**Protein abundance in human HEK293T cells transfected with non-targeting siRNA in cysteine-containing medium (rows 1–405 of 5682)**

Human HEK293T embryonic kidney cells were transfected with a non-targeting control siRNA and then cultured for 24 h in medium containing cysteine before whole-cell proteome analysis. These cells serve as the control for experiments on how cysteine availability and the ubiquitin ligase substrate receptor LRRC58 shape the proteome.

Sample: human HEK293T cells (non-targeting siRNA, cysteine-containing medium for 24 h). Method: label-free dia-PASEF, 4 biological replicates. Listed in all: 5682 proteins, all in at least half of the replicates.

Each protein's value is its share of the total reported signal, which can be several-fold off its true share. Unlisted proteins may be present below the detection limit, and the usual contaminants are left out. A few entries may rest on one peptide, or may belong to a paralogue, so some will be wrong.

Symbol	Description	Abundance (%)
H1-2	Histone H1.2	1.8
NPM1	Nucleophosmin	1.6
RPS27A	Ubiquitin-ribosomal protein eS31 fusion protein	1.4
PPIA	Peptidyl-prolyl cis-trans isomerase A	0.98
HSPE1	10 kDa heat shock protein, mitochondrial	0.94
H2BC12/H2BC12L/H2BC5/…	Histone H2B type 1-K	0.94
PTMA	Prothymosin alpha	0.92
TXN	Thioredoxin	0.78
MIF	Macrophage migration inhibitory factor	0.76
VIM	Vimentin	0.76
TPI1	Triosephosphate isomerase	0.7
H2AC21	Histone H2A type 2-B	0.69
CFL1	Cofilin-1	0.67
SUMO3	Small ubiquitin-related modifier 3	0.65
HNRNPDL	Heterogeneous nuclear ribonucleoprotein D-like	0.64
NCL	Nucleolin	0.64
RPLP2	Large ribosomal subunit protein P2	0.64
EIF5A	Eukaryotic translation initiation factor 5A-1	0.62
CALM1/CALM2/CALM3	Calmodulin-1	0.6
HNRNPA2B1	Heterogeneous nuclear ribonucleoproteins A2/B1	0.6
SOD1	Superoxide dismutase [Cu-Zn]	0.58
RPLP1	Large ribosomal subunit protein P1	0.55
HNRNPD	Heterogeneous nuclear ribonucleoprotein D0	0.52
HNRNPA3	Heterogeneous nuclear ribonucleoprotein A3	0.52
EEF1B2	Elongation factor 1-beta	0.51
FUS	RNA-binding protein FUS	0.47
SRSF3	Serine/arginine-rich splicing factor 3	0.46
EEF1D	Elongation factor 1-delta	0.44
YWHAE	14-3-3 protein epsilon	0.44
RPS28	Small ribosomal subunit protein eS28	0.43
HMGB1	High mobility group protein B1	0.43
PFN1	Profilin-1	0.42
ACTG1	Actin, cytoplasmic 2	0.42
H2AZ1/H2AZ2	Histone H2A.Z	0.41
SET	Protein SET	0.41
RPS21	Small ribosomal subunit protein eS21	0.4
BANF1	Barrier-to-autointegration factor	0.38
TMSB10	Thymosin beta-10	0.38
H1-4	Histone H1.4	0.38
SRSF1	Serine/arginine-rich splicing factor 1	0.37
SRSF2	Serine/arginine-rich splicing factor 2	0.37
UCHL1	Ubiquitin carboxyl-terminal hydrolase isozyme L1	0.37
HMGB3	High mobility group protein B3	0.36
RPS12	Small ribosomal subunit protein eS12	0.36
PTGES3	Prostaglandin E synthase 3	0.36
RANBP1	Ran-specific GTPase-activating protein	0.35
ANP32A	Acidic leucine-rich nuclear phosphoprotein 32 family member A	0.35
PRDX1	Peroxiredoxin-1	0.34
HNRNPA1	Heterogeneous nuclear ribonucleoprotein A1	0.34
STMN1	Stathmin	0.33
HNRNPAB	Heterogeneous nuclear ribonucleoprotein A/B	0.33
STIP1	Stress-induced-phosphoprotein 1	0.33
RBBP7	Histone-binding protein RBBP7	0.32
STMN2	Stathmin-2	0.32
HSPA5	Endoplasmic reticulum chaperone BiP	0.31
YBX1	Y-box-binding protein 1	0.31
H2AC20/H2AC18	Histone H2A type 2-C	0.3
HSP90AA1	Heat shock protein HSP 90-alpha	0.3
SERBP1	SERPINE1 mRNA-binding protein 1	0.29
HNRNPK	Heterogeneous nuclear ribonucleoprotein K	0.29
HSPA8	Heat shock cognate 71 kDa protein	0.29
ANP32B	Acidic leucine-rich nuclear phosphoprotein 32 family member B	0.29
H4C1	Histone H4	0.28
NAP1L4	Nucleosome assembly protein 1-like 4	0.28
PARK7	Parkinson disease protein 7	0.28
MYL6	Myosin light polypeptide 6	0.28
SUMO2	Small ubiquitin-related modifier 2	0.28
FKBP1A	Peptidyl-prolyl cis-trans isomerase FKBP1A	0.28
CALR	Calreticulin	0.27
HMGB2	High mobility group protein B2	0.27
SRSF4	Serine/arginine-rich splicing factor 4	0.27
ACTBL2	Beta-actin-like protein 2	0.27
NACA	Nascent polypeptide-associated complex subunit alpha, muscle-specific form	0.26
TBCA	Tubulin-specific chaperone A	0.26
SRSF7	Serine/arginine-rich splicing factor 7	0.26
EWSR1	RNA-binding protein EWS	0.26
RPL29	Large ribosomal subunit protein eL29	0.25
EIF1B	Eukaryotic translation initiation factor 1b	0.25
MYL6B	Myosin light chain 6B	0.25
HINT1	Adenosine 5'-monophosphoramidase HINT1	0.25
NAP1L1	Nucleosome assembly protein 1-like 1	0.25
C1QBP	Complement component 1 Q subcomponent-binding protein, mitochondrial	0.25
YBX3	Y-box-binding protein 3	0.24
FAU	Ubiquitin-like FUBI-ribosomal protein eS30 fusion protein	0.24
NUCKS1	Nuclear ubiquitous casein and cyclin-dependent kinase substrate 1	0.23
HNRNPC	Heterogeneous nuclear ribonucleoproteins C1/C2	0.23
ERH	Enhancer of rudimentary homolog	0.23
H2BC26	Histone H2B type 3-B	0.23
TUBA1C	Tubulin alpha-1C chain	0.22
NASP	Nuclear autoantigenic sperm protein	0.21
TPM4	Tropomyosin alpha-4 chain	0.21
CKB	Creatine kinase B-type	0.21
EEF1A2	Elongation factor 1-alpha 2	0.21
HSP90AB1	Heat shock protein HSP 90-beta	0.2
COX5A	Cytochrome c oxidase subunit 5A, mitochondrial	0.2
RPL31	Large ribosomal subunit protein eL31	0.2
KHSRP	Far upstream element-binding protein 2	0.2
ATP5IF1	ATPase inhibitor, mitochondrial	0.2
ENO1	Alpha-enolase	0.2
FABP5	Fatty acid-binding protein 5	0.2
DBI	Acyl-CoA-binding protein	0.2
EIF3E	Eukaryotic translation initiation factor 3 subunit E	0.2
TPT1	Translationally-controlled tumor protein	0.2
CBX3	Chromobox protein homolog 3	0.2
LDHA	L-lactate dehydrogenase A chain	0.19
GAPDH	Glyceraldehyde-3-phosphate dehydrogenase	0.19
TRAP1	Heat shock protein 75 kDa, mitochondrial	0.19
HNRNPF	Heterogeneous nuclear ribonucleoprotein F	0.19
P4HB	Protein disulfide-isomerase	0.19
H3-7	Histone H3-7	0.19
SKA3	Spindle and kinetochore-associated protein 3	0.19
ST13	Hsc70-interacting protein	0.18
TUBB	Tubulin beta chain	0.18
RAD23B	UV excision repair protein RAD23 homolog B	0.18
ACTA1/ACTC1	Actin, alpha skeletal muscle	0.18
TPM3	Tropomyosin alpha-3 chain	0.18
TUBB6	Tubulin beta-6 chain	0.18
PEBP1	Phosphatidylethanolamine-binding protein 1	0.18
FUBP1	Far upstream element-binding protein 1	0.18
HDGF	Hepatoma-derived growth factor	0.17
EIF4H	Eukaryotic translation initiation factor 4H	0.17
PRKCSH	Glucosidase 2 subunit beta	0.17
ALYREF	THO complex subunit 4	0.17
HSP90B1	Endoplasmin	0.17
ALDOA	Fructose-bisphosphate aldolase A	0.17
FKBP3	Peptidyl-prolyl cis-trans isomerase FKBP3	0.17
PSAP	Prosaposin	0.17
RPL39/RPL39P5	Large ribosomal subunit protein eL39	0.17
COX5B	Cytochrome c oxidase subunit 5B, mitochondrial	0.17
TMA7B/TMA7	Translation machinery-associated protein 7B	0.16
TAGLN2	Transgelin-2	0.16
CDO1	Cysteine dioxygenase type 1	0.16
MTPN	Myotrophin	0.16
YWHAZ	14-3-3 protein zeta/delta	0.16
HMGA1	High mobility group protein HMG-I/HMG-Y	0.16
CSTB	Cystatin-B	0.16
NDUFAB1	Acyl carrier protein, mitochondrial	0.15
HMGN1	Non-histone chromosomal protein HMG-14	0.15
RPL23A	Large ribosomal subunit protein uL23	0.15
CLTA	Clathrin light chain A	0.15
NME1	Nucleoside diphosphate kinase A	0.15
EIF1	Eukaryotic translation initiation factor 1	0.15
MRPL12	Large ribosomal subunit protein bL12m	0.15
HSPA1A/HSPA1B	Heat shock 70 kDa protein 1A	0.15
YWHAG	14-3-3 protein gamma	0.15
RPS19	Small ribosomal subunit protein eS19	0.15
PHGDH	D-3-phosphoglycerate dehydrogenase	0.15
HNRNPM	Heterogeneous nuclear ribonucleoprotein M	0.15
PPA1	Inorganic pyrophosphatase	0.15
LDHB	L-lactate dehydrogenase B chain	0.15
RAD23A	UV excision repair protein RAD23 homolog A	0.15
TUBB4A	Tubulin beta-4A chain	0.14
TXNDC17	Thioredoxin domain-containing protein 17	0.14
UQCRH	Cytochrome b-c1 complex subunit 6, mitochondrial	0.14
ATP5F1D	ATP synthase F(1) complex subunit delta, mitochondrial	0.14
MYL12B/MYL12A	Myosin regulatory light chain 12B	0.14
LSM3	U6 snRNA-associated Sm-like protein LSm3	0.14
SKP1	S-phase kinase-associated protein 1	0.13
TPM1	Tropomyosin alpha-1 chain	0.13
PDIA3	Protein disulfide-isomerase A3	0.13
GLO1	Lactoylglutathione lyase	0.13
ANP32E	Acidic leucine-rich nuclear phosphoprotein 32 family member E	0.13
RBM8A	RNA-binding protein 8A	0.13
SARNP	SAP domain-containing ribonucleoprotein	0.13
RBBP4	Histone-binding protein RBBP4	0.13
UBE2L3	Ubiquitin-conjugating enzyme E2 L3	0.13
DUT	Deoxyuridine 5'-triphosphate nucleotidohydrolase, mitochondrial	0.13
RPL36A	Large ribosomal subunit protein eL42	0.13
BOLA2	BolA-like protein 2	0.13
BTF3	Transcription factor BTF3	0.13
SAFB	Scaffold attachment factor B1	0.13
PDCD5	Programmed cell death protein 5	0.12
DDT	D-dopachrome decarboxylase	0.12
CHCHD2	Coiled-coil-helix-coiled-coil-helix domain-containing protein 2	0.12
PDLIM1	PDZ and LIM domain protein 1	0.12
CNBP	CCHC-type zinc finger nucleic acid binding protein	0.12
TUBA4A	Tubulin alpha-4A chain	0.12
SRSF9	Serine/arginine-rich splicing factor 9	0.12
EEF1A1	Elongation factor 1-alpha 1	0.12
ATP5PF	ATP synthase peripheral stalk subunit F6, mitochondrial	0.12
TIMM13	Mitochondrial import inner membrane translocase subunit Tim13	0.12
PFDN2	Prefoldin subunit 2	0.12
PPA2	Inorganic pyrophosphatase 2, mitochondrial	0.12
HSPA1L	Heat shock 70 kDa protein 1-like	0.12
PRDX2	Peroxiredoxin-2	0.11
HSPD1	60 kDa heat shock protein, mitochondrial	0.11
HSP90AB4P	Putative heat shock protein HSP 90-beta 4	0.11
CALU	Calumenin	0.11
RPS29	Small ribosomal subunit protein uS14	0.11
CBX1	Chromobox protein homolog 1	0.11
EEF2	Elongation factor 2	0.11
CLNS1A	Methylosome subunit pICln	0.11
YWHAB	14-3-3 protein beta/alpha	0.11
RPS25	Small ribosomal subunit protein eS25	0.11
ENSA	Alpha-endosulfine	0.11
H3C1/H3-3A/H3-4/…	Histone H3.1	0.11
HDGFL2	Hepatoma-derived growth factor-related protein 2	0.11
COX17	Cytochrome c oxidase copper chaperone	0.11
DNAJC8	DnaJ homolog subfamily C member 8	0.11
RBM3	RNA-binding protein 3	0.11
LUC7L2	Putative RNA-binding protein Luc7-like 2	0.11
TUBB4B	Tubulin beta-4B chain	0.11
HNRNPU	Heterogeneous nuclear ribonucleoprotein U	0.11
RAN	GTP-binding nuclear protein Ran	0.11
TAF15	TATA-binding protein-associated factor 2N	0.11
PTMS	Parathymosin	0.1
EIF4B	Eukaryotic translation initiation factor 4B	0.1
ABCF1	ATP-binding cassette sub-family F member 1	0.1
SRP9	Signal recognition particle 9 kDa protein	0.1
SF3B2	Splicing factor 3B subunit 2	0.1
CIRBP	Cold-inducible RNA-binding protein	0.1
ERP29	Endoplasmic reticulum resident protein 29	0.1
RPL34	Large ribosomal subunit protein eL34	0.1
RPL17	Large ribosomal subunit protein uL22	0.1
CDV3	Protein CDV3 homolog	0.1
RPL24	Large ribosomal subunit protein eL24	0.1
HNRNPA0	Heterogeneous nuclear ribonucleoprotein A0	0.1
EIF1AX	Eukaryotic translation initiation factor 1A, X-chromosomal	0.1
SUMO1	Small ubiquitin-related modifier 1	0.1
SNRPC	U1 small nuclear ribonucleoprotein C	0.1
HSP90AB2P	Putative heat shock protein HSP 90-beta 2	0.1
AHNAK	Neuroblast differentiation-associated protein AHNAK	0.099
CNPY2	Protein canopy homolog 2	0.099
MARCKSL1	MARCKS-related protein	0.095
HNRNPH1	Heterogeneous nuclear ribonucleoprotein H	0.095
RPL36	Large ribosomal subunit protein eL36	0.095
JPT1	Jupiter microtubule associated homolog 1	0.095
LSM7	U6 snRNA-associated Sm-like protein LSm7	0.093
RCN1	Reticulocalbin-1	0.093
SNRPGP15/SNRPG	Putative small nuclear ribonucleoprotein G-like protein 15	0.093
SRSF6	Serine/arginine-rich splicing factor 6	0.092
LMNB1	Lamin-B1	0.092
SNRNP70	U1 small nuclear ribonucleoprotein 70 kDa	0.092
DPY30	Protein dpy-30 homolog	0.092
MATR3	Matrin-3	0.091
SFPQ	Splicing factor, proline- and glutamine-rich	0.091
PDAP1	28 kDa heat- and acid-stable phosphoprotein	0.091
EDF1	Endothelial differentiation-related factor 1	0.089
UBAP2L	Ubiquitin-associated protein 2-like	0.089
RBX1	E3 ubiquitin-protein ligase RBX1	0.089
CAPRIN1	Caprin-1	0.088
SH3BGRL	Adapter SH3BGRL	0.087
DCTPP1	dCTP pyrophosphatase 1	0.087
TRIM28	Transcription intermediary factor 1-beta	0.085
NOLC1	Nucleolar and coiled-body phosphoprotein 1	0.085
NPM3	Nucleoplasmin-3	0.085
ATP5PD	ATP synthase peripheral stalk subunit d, mitochondrial	0.084
RPL4	Large ribosomal subunit protein uL4	0.084
S100A11	Protein S100-A11	0.084
NEDD8	Ubiquitin-like protein NEDD8	0.084
PCMT1	Protein-L-isoaspartate(D-aspartate) O-methyltransferase	0.083
LAMP2	Lysosome-associated membrane glycoprotein 2	0.083
PCNA	Proliferating cell nuclear antigen	0.083
COX6B1	Cytochrome c oxidase subunit 6B1	0.082
CBX5	Chromobox protein homolog 5	0.082
PKM	Pyruvate kinase PKM	0.081
LSM8	U6 snRNA-associated Sm-like protein LSm8	0.081
ACP1	Low molecular weight phosphotyrosine protein phosphatase	0.081
NUDT5	ADP-sugar pyrophosphatase	0.08
TMSB4X	Thymosin beta-4	0.08
SMAP	Small acidic protein	0.08
HSPA9	Stress-70 protein, mitochondrial	0.08
EIF6	Eukaryotic translation initiation factor 6	0.08
TXNDC5	Thioredoxin domain-containing protein 5	0.08
NME2	Nucleoside diphosphate kinase B	0.079
BCLAF1	Bcl-2-associated transcription factor 1	0.078
PGRMC1	Membrane-associated progesterone receptor component 1	0.078
TRA2B	Transformer-2 protein homolog beta	0.078
UBQLN4	Ubiquilin-4	0.078
RBM4	RNA-binding protein 4	0.077
JPT2	Jupiter microtubule associated homolog 2	0.077
PRDX5	Peroxiredoxin-5, mitochondrial	0.077
MANF	Mesencephalic astrocyte-derived neurotrophic factor	0.076
DENR	Density-regulated protein	0.076
MAP4	Microtubule-associated protein 4	0.075
U2AF1	Splicing factor U2AF 35 kDa subunit	0.075
COA6	Cytochrome c oxidase assembly factor 6 homolog	0.075
GCSH	Glycine cleavage system H protein, mitochondrial	0.073
SF1	Splicing factor 1	0.073
PFDN6	Prefoldin subunit 6	0.073
ZRANB2	Zinc finger Ran-binding domain-containing protein 2	0.072
ATOX1	Copper transport protein ATOX1	0.072
THRAP3	Thyroid hormone receptor-associated protein 3	0.072
RBMX	RNA-binding motif protein, X chromosome	0.072
TIMM8B	Mitochondrial import inner membrane translocase subunit Tim8 B	0.071
PPIE	Peptidyl-prolyl cis-trans isomerase E	0.071
RCN2	Reticulocalbin-2	0.071
PAFAH1B2	Platelet-activating factor acetylhydrolase IB subunit alpha2	0.071
SRSF11	Serine/arginine-rich splicing factor 11	0.071
HMGN5	High mobility group nucleosome-binding domain-containing protein 5	0.07
TMPO	Lamina-associated polypeptide 2, isoform alpha	0.07
PABPN1	Polyadenylate-binding protein 2	0.07
YWHAQ	14-3-3 protein theta	0.069
SF3B5	Splicing factor 3B subunit 5	0.069
PPM1G	Protein phosphatase 1G	0.069
TRA2A	Transformer-2 protein homolog alpha	0.069
TXNDC12	Thioredoxin domain-containing protein 12	0.068
CTTN	Src substrate cortactin	0.068
PHPT1	14 kDa phosphohistidine phosphatase	0.067
PGAM1	Phosphoglycerate mutase 1	0.067
RPS14	Small ribosomal subunit protein uS11	0.067
CUTA	Protein CutA	0.066
PABPC1	Polyadenylate-binding protein 1	0.066
ENO3	Beta-enolase	0.066
RPL8	Large ribosomal subunit protein uL2	0.066
DFFA	DNA fragmentation factor subunit alpha	0.066
TCOF1	Treacle protein	0.065
CZIB	CXXC motif containing zinc binding protein	0.065
DDX17	Probable ATP-dependent RNA helicase DDX17	0.065
DCTN2	Dynactin subunit 2	0.065
ZNF207	BUB3-interacting and GLEBS motif-containing protein ZNF207	0.065
PHF5A	PHD finger-like domain-containing protein 5A	0.065
PIN4	Peptidyl-prolyl cis-trans isomerase NIMA-interacting 4	0.065
CANX	Calnexin	0.065
CDKN2A	Cyclin-dependent kinase inhibitor 2A	0.064
PCNP	PEST proteolytic signal-containing nuclear protein	0.064
FAM136A	Protein FAM136A	0.064
CLTB	Clathrin light chain B	0.063
COA4	Cytochrome c oxidase assembly factor 4 homolog, mitochondrial	0.063
CARHSP1	Calcium-regulated heat-stable protein 1	0.062
NEFM	Neurofilament medium polypeptide	0.062
ACIN1	Apoptotic chromatin condensation inducer in the nucleus	0.061
SRSF10	Serine/arginine-rich splicing factor 10	0.061
SRRM2	Serine/arginine repetitive matrix protein 2	0.061
G3BP2	Ras GTPase-activating protein-binding protein 2	0.061
SNRPF	Small nuclear ribonucleoprotein F	0.061
TMSB15A/TMSB15B/TMSB15C	Thymosin beta-15A	0.061
MKI67	Proliferation marker protein Ki-67	0.06
SGTA	Small glutamine-rich tetratricopeptide repeat-containing protein alpha	0.06
DYNLRB1	Dynein light chain roadblock-type 1	0.06
CCDC124	Coiled-coil domain-containing protein 124	0.06
DR1	Protein Dr1	0.06
ELOB	Elongin-B	0.06
PSMA5	Proteasome subunit alpha type-5	0.06
CMPK1	UMP-CMP kinase	0.06
PRMT1	Protein arginine N-methyltransferase 1	0.059
RPSA	Small ribosomal subunit protein uS2	0.059
MARCKS	Myristoylated alanine-rich C-kinase substrate	0.058
MAPRE1	Microtubule-associated protein RP/EB family member 1	0.058
TRIR	Telomerase RNA component interacting RNase	0.058
EIF4A1	Eukaryotic initiation factor 4A-I	0.058
VBP1	Prefoldin subunit 3	0.057
SNRPA	U1 small nuclear ribonucleoprotein A	0.057
BTF3L4	Transcription factor BTF3 homolog 4	0.057
UBQLN1	Ubiquilin-1	0.057
SOD2	Superoxide dismutase [Mn], mitochondrial	0.057
HSPA4	Heat shock 70 kDa protein 4	0.056
HYPK	Huntingtin-interacting protein K	0.056
RPA3	Replication protein A 14 kDa subunit	0.055
NONO	Non-POU domain-containing octamer-binding protein	0.055
CLIP1	CAP-Gly domain-containing linker protein 1	0.055
TFAM	Transcription factor A, mitochondrial	0.055
RPL38	Large ribosomal subunit protein eL38	0.055
MYH9	Myosin-9	0.055
TIMM8A	Mitochondrial import inner membrane translocase subunit Tim8 A	0.054
CHMP4B	Charged multivesicular body protein 4b	0.054
PGK1	Phosphoglycerate kinase 1	0.054
GRPEL1	GrpE protein homolog 1, mitochondrial	0.054
CA2	Carbonic anhydrase 2	0.054
POLE3	DNA polymerase epsilon subunit 3	0.053
DBN1	Drebrin	0.053
UQCRFS1	Cytochrome b-c1 complex subunit Rieske, mitochondrial	0.053
SDE2	Splicing regulator SDE2	0.053
ENY2	Transcription and mRNA export factor ENY2	0.053
CHTOP	Chromatin target of PRMT1 protein	0.053
PFDN4	Prefoldin subunit 4	0.053
NHP2	H/ACA ribonucleoprotein complex subunit 2	0.053
SCP2	Sterol carrier protein 2	0.052
AK2	Adenylate kinase 2, mitochondrial	0.052
PSMD4	26S proteasome non-ATPase regulatory subunit 4	0.052
ATP6V1G1	V-type proton ATPase subunit G 1	0.052
MCRIP1	Mapk-regulated corepressor-interacting protein 1	0.052
BUB3	Mitotic checkpoint protein BUB3	0.052
S100A13	Protein S100-A13	0.051
PAICS	Bifunctional phosphoribosylaminoimidazole carboxylase/phosphoribosylaminoimidazole succinocarboxamide synthetase	0.051
PRDX6	Peroxiredoxin-6	0.051
UQCRB	Cytochrome b-c1 complex subunit 7	0.051
ARPP19	cAMP-regulated phosphoprotein 19	0.05
CSTF2	Cleavage stimulation factor subunit 2	0.05
RPL13	Large ribosomal subunit protein eL13	0.049
SNRPD2	Small nuclear ribonucleoprotein Sm D2	0.049
SRSF5	Serine/arginine-rich splicing factor 5	0.049
TIMM10	Mitochondrial import inner membrane translocase subunit Tim10	0.049
CHMP5	Charged multivesicular body protein 5	0.048
UCHL3	Ubiquitin carboxyl-terminal hydrolase isozyme L3	0.048
PFDN1	Prefoldin subunit 1	0.048
CIAPIN1	Anamorsin	0.048
TPD52L2	Tumor protein D54	0.048
PIN1	Peptidyl-prolyl cis-trans isomerase NIMA-interacting 1	0.047
PRDX3	Thioredoxin-dependent peroxide reductase, mitochondrial	0.047
EEF1G	Elongation factor 1-gamma	0.047
PCBP1	Poly(rC)-binding protein 1	0.047
SRP14	Signal recognition particle 14 kDa protein	0.046
SSBP1	Single-stranded DNA-binding protein, mitochondrial	0.046
MZT2B	Mitotic-spindle organizing protein 2B	0.046
EIF4EBP1	Eukaryotic translation initiation factor 4E-binding protein 1	0.046
RPL23	Large ribosomal subunit protein uL14	0.046
SMNDC1	Survival of motor neuron-related-splicing factor 30	0.045
RPS10	Small ribosomal subunit protein eS10	0.045
NDUFA8	NADH dehydrogenase [ubiquinone] 1 alpha subcomplex subunit 8	0.045
MAPK1IP1L	MAPK-interacting and spindle-stabilizing protein-like	0.045
HEBP2	Heme-binding protein 2	0.045
DNAJC9	DnaJ homolog subfamily C member 9	0.045
EIF3J	Eukaryotic translation initiation factor 3 subunit J	0.045
PTBP1	Polypyrimidine tract-binding protein 1	0.044

The most abundant proteins are typical of a fast-growing cultured cell line: linker and core histones, nucleophosmin, ubiquitin-ribosomal fusion protein, cyclophilin A, the glycolytic enzyme triosephosphate isomerase, hnRNPs and translation factors.